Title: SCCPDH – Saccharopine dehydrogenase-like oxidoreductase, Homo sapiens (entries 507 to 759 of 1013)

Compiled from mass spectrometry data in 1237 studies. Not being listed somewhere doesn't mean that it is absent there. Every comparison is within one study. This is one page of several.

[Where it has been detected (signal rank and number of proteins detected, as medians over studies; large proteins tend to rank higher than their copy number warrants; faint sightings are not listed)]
  induced pluripotent stem cells  no. 2300 of 7300 (15 studies, middle half 2000 to 2800)
  tumor  no. 2100 of 6200 (1 study)
  SNU-C5 cells  no. 2400 of 8000 (1 study)
  MIA PaCa-2 cells  no. 2100 of 6100 (9 studies, middle half 1700 to 2700)
  PL-21 cells  no. 2100 of 5700 (1 study)
  neuroblastoma cells  no. 1700 of 3800 (1 study)
  infected red blood cells (Plasmodium falciparum with Homo sapiens)  no. 1200 of 1900 (1 study)
  decidua  no. 1200 of 1900 (1 study)
  SW1990 cells  no. 2300 of 7000 (1 study)
  C-28/I2 cells  no. 1700 of 3800 (1 study)
  A549 cells (Homo sapiens with Simian adenovirus Y25 with Severe acute respiratory syndrome coronavirus 2)  no. 2200 of 6400 (1 study)
  myoblasts  no. 1400 of 2700 (2 studies, 1100 to 1700)
  KM12C cells  no. 2300 of 6800 (1 study)
  tear fluid  no. 1600 of 3200 (2 studies)
  A549-hACE2 cells  no. 2300 of 6700 (1 study)
  ileum  no. 1700 of 3500 (1 study)
  BT12 cells  no. 1300 of 2400 (1 study)
  NCI-H1650 cells  no. 1600 of 3300 (1 study)
  MM6 cells  no. 2200 of 5900 (1 study)
  iPSC-derived myoblasts  no. 2100 of 5700 (1 study)
  Caco-2 cells  no. 2000 of 4900 (6 studies, 430 to 3200)
  mesenchymal stem cells  no. 1900 of 4800 (4 studies, 510 to 2700)
  podocytes  no. 1400 of 2700 (2 studies, 1200 to 1700)
  macrophages  no. 1700 of 3600 (2 studies, 1600 to 1700)
  stem cell-derived cerebral organoids  no. 2100 of 5600 (1 study)
  HT-29 cells  no. 2500 of 8000 (4 studies, 1000 to 4500)
  CFPAC-1 cells  no. 1300 of 2300 (1 study)
  NCI-H1975 cells  no. 2100 of 5500 (2 studies, 1600 to 2600)
  HMEC-1 cells  no. 1600 of 3300 (1 study)
  intestine  no. 1400 of 2600 (1 study)
  Caco-2 cells (Homo sapiens with Severe acute respiratory syndrome coronavirus 2)  no. 2000 of 5100 (4 studies, 1600 to 2900)
  RKO cells  no. 2200 of 5900 (7 studies, 1500 to 3800)
  dorsolateral prefrontal cortex  no. 1500 of 2800 (1 study)
  U2OS cells  no. 2100 of 5400 (17 studies, middle half 1700 to 2500)
  melanoma tumor  no. 1500 of 2700 (1 study)
  esophagus  no. 2200 of 5800 (3 studies, 2000 to 3500)
  NCI-H838 cells  no. 1600 of 3100 (1 study)
  A549-hACE2 cells (Homo sapiens with Severe acute respiratory syndrome coronavirus 2)  no. 2300 of 6700 (1 study)
  Mono-Mac-6 cells  no. 2200 of 6000 (1 study)
  SIG-M5 cells  no. 2200 of 5800 (1 study)
  BT40 cells  no. 2000 of 4600 (1 study)
  HEK293T cells  no. 2300 of 6300 (30 studies, middle half 2000 to 2800)
  HAP1 cells  no. 2400 of 7100 (11 studies, middle half 1600 to 3000)
  Tig120 fibroblasts  no. 1700 of 3500 (1 study)
  dermal lymphatic endothelial cells  no. 2000 of 4600 (1 study)
  skin mast cells  no. 1600 of 2900 (1 study)
  choroid plexus organoids  no. 2300 of 6300 (1 study)
  SaOS-2 cells  no. 2100 of 5400 (2 studies, 1200 to 3100)
  OE19 cells  no. 1700 of 3200 (1 study)
  mitral valve  no. 1600 of 3000 (1 study)
  MRC-5 cells  no. 2000 of 4700 (2 studies, 1500 to 2500)
  MM.1S cells  no. 2200 of 5600 (6 studies, 1600 to 3000)
  aortic valve  no. 1800 of 3800 (1 study)
  RCC4 cells  no. 2300 of 6300 (1 study)
  MDA-MB-231-LM2 cells  no. 2200 of 5600 (1 study)
  HT-1080 cells  no. 2100 of 5000 (5 studies, 1800 to 2700)
  coronary artery smooth muscle cells  no. 1800 of 3600 (2 studies, 1700 to 1900)
  pancreatic stellate cells  no. 1900 of 4200 (1 study)
  osteoblasts  no. 2500 of 7100 (1 study)
  KBM-7 cells  no. 2600 of 7500 (1 study)
  OCI-Ly1 cells  no. 2700 of 7900 (1 study)
  skin  no. 2100 of 4700 (5 studies, 1700 to 2500)
  PL45 cells  no. 1500 of 2500 (1 study)
  ERα-CALUX cells  no. 2100 of 4700 (1 study)
  limbal epithelial stem cells  no. 1900 of 4100 (1 study)
  iPS cells  no. 2000 of 4300 (3 studies, 1300 to 2400)
  oral squamous cell carcinoma  no. 2100 of 4600 (1 study)
  adipose tissue mast cells  no. 1700 of 3000 (1 study)
  Caki-1 cells  no. 1600 of 2800 (2 studies, 1300 to 2000)
  MRC-5 cells (Homo sapiens with Simian adenovirus Y25 with Severe acute respiratory syndrome coronavirus 2)  no. 2400 of 5900 (1 study)
  amniotic fluid cells  no. 1600 of 2700 (1 study)
  NCI-H2030 cells  no. 2300 of 5600 (2 studies, 1400 to 3200)
  HFFF-TERT fibroblasts  no. 2600 of 6900 (2 studies, 2000 to 3200)
  embryonic stem cells  no. 2600 of 7100 (6 studies, 1400 to 3900)
  bone marrow mesenchymal progenitor cells  no. 1800 of 3500 (1 study)
  dermal microvascular endothelial cells  no. 2600 of 6700 (2 studies, 1400 to 3800)
  lymphoma cell lines  no. 3000 of 9100 (1 study)
  carotid artery  no. 1500 of 2200 (1 study)
  neutrophils  no. 1700 of 3100 (4 studies, 1700 to 1800)
  HFFF-TERT fibroblasts (Homo sapiens with Vaccinia virus)  no. 2600 of 6900 (2 studies, 2100 to 3100)
  EGI-1 cells  no. 2400 of 5800 (1 study)
  MDA-MB-468 cells  no. 2500 of 6200 (4 studies, 2100 to 3100)
  HUVEC-CS cells  no. 2400 of 5900 (1 study)
  SW48 cells  no. 1800 of 3400 (1 study)
  HEK293 cells  no. 2600 of 6900 (35 studies, middle half 2100 to 3200)
  LX-2 cells  no. 2700 of 7300 (2 studies, 2000 to 3500)
  KM12SM cells  no. 2600 of 6700 (1 study)
  osteosarcoma cells  no. 2700 of 7100 (1 study)
  CD4+ T cells  no. 2800 of 7700 (2 studies, 740 to 4900)
  CD4+ CAR-T cells  no. 2300 of 5100 (1 study)
  HCC1937 cells  no. 2000 of 4100 (1 study)
  kidney organoids  no. 2000 of 3800 (2 studies, 1600 to 2300)
  epithelium overlying fibroblastic foci  no. 1600 of 2500 (1 study)
  SUM159PT cells  no. 2400 of 5600 (5 studies, 1900 to 2600)
  exocrine pancreas parenchyma  no. 1600 of 2500 (1 study)
  bone marrow plasma cells  no. 2500 of 5900 (1 study)
  SK-N-BE(2) cells (Homo sapiens with Human alphaherpesvirus 3)  no. 2400 of 5600 (1 study)
  SW480 and SW620 cells  no. 2000 of 3700 (1 study)
  A549 cells (Homo sapiens with Severe acute respiratory syndrome coronavirus 2)  no. 2100 of 4100 (4 studies, 1200 to 3000)
  myoblasts (Homo sapiens with Zika virus)  no. 1900 of 3300 (1 study)
  lung microvascular endothelial cells  no. 2200 of 4600 (1 study)
  foreskin fibroblasts  no. 2300 of 5100 (2 studies, 1100 to 3600)
  spleen  no. 1900 of 3200 (1 study)
  HK-2 cells (Homo sapiens with Severe acute respiratory syndrome coronavirus 2)  no. 2200 of 4300 (1 study)
  brown adipocytes  no. 1800 of 3100 (1 study)
  HPAF-II cells  no. 1700 of 2700 (3 studies, 1100 to 3300)
  sputum  no. 1700 of 2600 (1 study)
  SiHa cells (Homo sapiens with Human papillomavirus type 16)  no. 2100 of 3900 (1 study)
  SK-OV-3 cells  no. 2200 of 4400 (4 studies, 1900 to 2500)
  bronchial epithelial cells  no. 2000 of 3700 (1 study)
  U937 cells  no. 2500 of 5400 (6 studies, 2100 to 4000)
  keratinocytes  no. 2200 of 4300 (3 studies, 1300 to 2200)
  ACHN cells  no. 2000 of 3400 (1 study)
  T47D cells  no. 2500 of 5200 (6 studies, 1200 to 3900)
  RC-K8 cells  no. 3000 of 7800 (1 study)
  HSB-2 cells  no. 2000 of 3300 (1 study)
  pancreatic stroma  no. 2500 of 5300 (1 study)
  AsPC-1 cells  no. 2800 of 6700 (1 study)
  LPS141 cells  no. 2800 of 6600 (1 study)
  BT-549 cells  no. 3000 of 7200 (2 studies, 1800 to 4200)
  MDA-MB-415 cells  no. 2200 of 4000 (1 study)
  fibroblastic foci  no. 1800 of 2700 (1 study)
  LS1034 cells  no. 3100 of 7900 (1 study)
  Panc 10.05 cells  no. 2600 of 5500 (1 study)
  luminal progenitor cells  no. 2700 of 5800 (1 study)
  giant cell tumor of bone cells  no. 3000 of 7000 (1 study)
  T cells  no. 2400 of 4600 (4 studies, 1200 to 3400)
  fibroblasts (Homo sapiens with human cytomegalovirus)  no. 2900 of 6600 (1 study)
  HMC3 cells  no. 3200 of 8100 (2 studies, 1500 to 4800)
  EBC-1 cells  no. 3000 of 7100 (1 study)
  HEK293 Flp-In cells  no. 3300 of 8400 (1 study)
  pleura  no. 2700 of 5500 (1 study)
  T-REx-293 cells  no. 3000 of 7100 (2 studies, 2600 to 3400)
  mesangial cells  no. 3000 of 6800 (1 study)
  AC16 cells (Homo sapiens with Severe acute respiratory syndrome coronavirus 2)  no. 2400 of 4400 (1 study)
  CD3+ T cells  no. 2000 of 3100 (1 study)
  HCCLM3 cells  no. 2700 of 5800 (1 study)
  iPSC-derived cardiomyocyte differentiation culture  no. 2400 of 4400 (1 study)
  ECRF24 cells  no. 2100 of 3300 (1 study)
  colon submucosa/wall  no. 2000 of 3000 (1 study)
  HEK293A cells  no. 2400 of 4400 (1 study)
  BLM cells  no. 3200 of 7700 (1 study)
  carotid atherosclerotic plaque  no. 2400 of 4400 (1 study)
  CuFi-5 cells  no. 2200 of 3700 (1 study)
  SK-MEL-239 cells  no. 2500 of 4700 (1 study)
  JeKo-1 cells  no. 2700 of 5500 (1 study)
  WPMY-1 cells  no. 2100 of 3100 (1 study)
  HSC-6 cells  no. 2100 of 3200 (1 study)
  JSQ-3 cells  no. 2200 of 3300 (1 study)
  low-density neutrophils  no. 2100 of 3100 (1 study)
  A549-ACE2 cells (Homo sapiens with Severe acute respiratory syndrome coronavirus 2)  no. 3000 of 6000 (2 studies, 1900 to 4000)
  colorectal cancer organoids  no. 3100 of 6300 (2 studies, 2400 to 3800)
  SD-1 cells  no. 2900 of 5700 (1 study)
  TIG-3 cells  no. 3200 of 6700 (1 study)
  GAMG cells  no. 3300 of 7000 (2 studies, 3100 to 3400)
  U1 cells (Homo sapiens with Human immunodeficiency virus 1)  no. 3100 of 6400 (1 study)
  pluripotent stem cells  no. 2900 of 5600 (1 study)
  LP-1 cells  no. 3600 of 8100 (1 study)
  synovial membrane  no. 3300 of 7000 (1 study)
  A549-ACE2 cells  no. 3100 of 6000 (2 studies, 2100 to 4100)
  CD4+CCR6+ T cells  no. 2800 of 5000 (1 study)
  A431 cells  no. 3600 of 7900 (3 studies, 1200 to 5400)
  143B cells  no. 2700 of 4500 (1 study)
  HPNE cells  no. 2800 of 4900 (1 study)
  UM-UC-3 cells  no. 2700 of 4100 (2 studies, 2000 to 3300)
  skin-derived mast cells  no. 2600 of 4100 (1 study)
  LNCaP AI cells  no. 3400 of 6700 (1 study)
  HFFF2 cells  no. 3400 of 6700 (1 study)
  A375R cells  no. 3100 of 5600 (1 study)
  fibroblasts (Homo sapiens with Murine respirovirus)  no. 3600 of 7300 (1 study)
  1BR3-hTERT cells  no. 3600 of 7400 (1 study)
  SK-MEL-147 cells  no. 3700 of 8000 (1 study)
  meibomian gland carcinoma cells  no. 2600 of 3800 (1 study)
  mature monocyte-derived dendritic cells (Homo sapiens with human herpesvirus 1)  no. 2600 of 3800 (1 study)
  QBI-293 cells  no. 3600 of 7000 (1 study)
  LM2 cells  no. 3700 of 7400 (1 study)
  NT2-D1 cells  no. 3000 of 4800 (1 study)
  Mast97 cells  no. 4100 of 8700 (1 study)
  Ramos cells  no. 3600 of 6600 (1 study)
  MAST109 cells  no. 4200 of 8700 (1 study)
  N/TERT-1 keratinocytes  no. 3800 of 6900 (1 study)
  tumor pericytes  no. 3400 of 5600 (1 study)
  skin organoid epidermis  no. 4000 of 7100 (1 study)
  PLB-985 cells  no. 3700 of 5900 (1 study)
  KCNR cells  no. 4400 of 8700 (1 study)
  naive T cells  no. 3500 of 5400 (1 study)
  head and neck squamous cell carcinoma tumor  no. 4700 of 9200 (1 study)
  HFFF2 cells (Homo sapiens with Human betaherpesvirus 5)  no. 4000 of 6800 (1 study)
  A-498 cells  no. 4300 of 7400 (1 study)
  trophectoderm-like cells  no. 4700 of 8600 (1 study)
  organotypic epidermis  no. 4200 of 6700 (1 study)
  skin tumor  no. 4200 of 6500 (1 study)
  ovarian clear cell carcinoma cells  no. 4100 of 6100 (1 study)
  renal proximal tubular epithelial cells (Homo sapiens with BK polyomavirus)  no. 4500 of 7500 (1 study)
  OPM-2 cells  no. 4700 of 8100 (1 study)
  GP2d cells  no. 4200 of 6200 (1 study)
  HaCaT cells (Homo sapiens with Human alphaherpesvirus 1)  no. 4000 of 5800 (1 study)
  embryoid bodies  no. 4500 of 7200 (1 study)
  renal proximal tubular epithelial cells  no. 4700 of 7500 (1 study)
  KM12 cells  no. 4600 of 6700 (1 study)
  Flp-In 293 cells  no. 5200 of 7700 (1 study)
  urothelial cells (Homo sapiens with BK polyomavirus)  no. 5200 of 7500 (1 study)
  HCT116 cells  no. 6800 of 11000 (1 study)

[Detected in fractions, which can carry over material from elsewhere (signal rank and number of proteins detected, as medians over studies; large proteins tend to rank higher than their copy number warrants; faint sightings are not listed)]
  SUM159PT cells, lipid droplets  no. 31 of 620 (1 study)
  THP-1 macrophages, lipid droplets  no. 62 of 1600 (1 study)
  MCF7 cells, nucleus  no. 94 of 980 (1 study)
  liver, microsomes  no. 190 of 3800 (1 study)
  angular gyrus, Sarkosyl-soluble fraction  no. 200 of 4000 (1 study)
  substantia nigra, synaptosomes  no. 130 of 1100 (1 study)
  glioblastoma cells, mitochondria-associated membranes  no. 360 of 7500 (1 study)
  RT4 cells, amyloid fraction  no. 150 of 1300 (1 study)
  K562 cells, mitochondria  no. 260 of 3100 (1 study)
  lung adenocarcinoma cell lines, membranes  no. 220 of 2200 (1 study)
  SH-SY5Y cells, mitochondria  no. 270 of 3000 (1 study)
  SHEP21N cells, membranes  no. 300 of 3200 (1 study)
  SK-N-AS cells, plasma membrane  no. 340 of 4400 (1 study)
  MCF7 cells, membrane and organelle fraction  no. 240 of 1800 (1 study)
  IMR-5 cells, plasma membrane  no. 380 of 4500 (1 study)
  retina, RIPA buffer extract  no. 410 of 4600 (1 study)
  blood plasma, extracellular vesicles  no. 320 of 2700 (2 studies, 240 to 400)
  Caco-2 cells, membranes  no. 330 of 2600 (1 study)
  umbilical vein endothelial cells, mitochondria  no. 350 of 2900 (1 study)
  middle frontal gyrus, membranes  no. 270 of 1700 (1 study)
  liver, low-speed pellet  no. 390 of 3600 (1 study)
  kidney tubulointerstitium, cellular fraction  no. 300 of 2000 (1 study)
  NB-EBC1 cells, plasma membrane  no. 510 of 5000 (1 study)
  trophectoderm stem cells, nanovesicles  no. 330 of 2100 (1 study)
  MRC-5 cells, membranes  no. 390 of 2800 (1 study)
  retinal pigment epithelium, mitochondria-enriched fraction  no. 480 of 4100 (1 study)
  pancreatic cancer cell lines, cell surface  no. 460 of 3600 (1 study)
  PNT2 cells, membranes  no. 430 of 3000 (1 study)
  cerebral cortex, synaptosomes  no. 230 of 840 (1 study)
  A549 cells, late endosomes (Homo sapiens with Influenza A virus)  no. 670 of 7200 (1 study)
  angular gyrus, sarkosyl-insoluble fraction  no. 710 of 7500 (1 study)
  SH-SY5Y cells, plasma membrane  no. 560 of 4600 (1 study)
  K562 cells, mitochondria insoluble fraction  no. 430 of 2700 (1 study)
  pancreatic cancer cell lines, nucleus  no. 440 of 2800 (1 study)
  myoblasts, membranes  no. 470 of 3000 (1 study)
  fetal cortex cerebroids, insoluble extracellular matrix fraction  no. 440 of 2500 (1 study)
  adipocytes, extracellular vesicles  no. 270 of 920 (1 study)
  lung, extracellular vesicles  no. 380 of 1800 (1 study)
  SH-SY5Y cells, extracellular neuromelanin-like granules  no. 390 of 1900 (1 study)
  rhabdomyosarcoma cells, membranes  no. 610 of 4500 (1 study)
  A549 cells, early endosomes (Homo sapiens with Influenza A virus)  no. 810 of 7400 (1 study)
  SK-N-BE(2)-C cells, plasma membrane  no. 680 of 4900 (1 study)
  glomerulus, cellular fraction  no. 470 of 2300 (1 study)
  metastatic melanoma tissue, extracellular vesicles  no. 760 of 6000 (1 study)
  fibroblasts, mitochondria-enriched membranes  no. 570 of 3100 (1 study)
  HepG2 cells, mitochondria  no. 430 of 1700 (1 study)
  NLF cells, plasma membrane  no. 690 of 4300 (1 study)
  neuroblastoma xenograft, plasma membrane  no. 720 of 4300 (1 study)
  HEK293T cells, REEP5-positive ER membrane vesicles  no. 670 of 3700 (1 study)
  brain white matter, myelin  no. 760 of 4600 (1 study)